Title: DNAJC11 DnaJ heat shock protein family (Hsp40) member C11, Chlorocebus sabaeus

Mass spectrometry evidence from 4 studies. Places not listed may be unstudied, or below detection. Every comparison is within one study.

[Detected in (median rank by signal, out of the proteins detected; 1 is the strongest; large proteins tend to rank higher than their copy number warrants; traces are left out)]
- COS-7 cells — #1200 of 7900 (1 study)
- Vero E6 cells (Chlorocebus sabaeus with Severe acute respiratory syndrome coronavirus 2) — #2000 of 4400 (3 studies, 1200 to 3300)
- Vero E6 cells — #2300 of 5100 (2 studies, 1100 to 3400)